== orf19.12694 – Exosome catalytic subunit, Candida albicans ==

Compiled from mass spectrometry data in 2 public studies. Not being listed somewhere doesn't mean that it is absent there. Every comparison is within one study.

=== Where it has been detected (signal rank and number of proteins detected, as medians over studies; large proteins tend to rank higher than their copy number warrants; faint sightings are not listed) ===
- cultured cells: no. 1200 of 3300 (1 study)
- bone marrow-derived macrophages (Mus musculus with Candida albicans): no. 5100 of 9300 (1 study)

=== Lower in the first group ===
- Candida albicans SC5314 cells | Lee medium vs YNB minimal medium | 1.8× (n=4)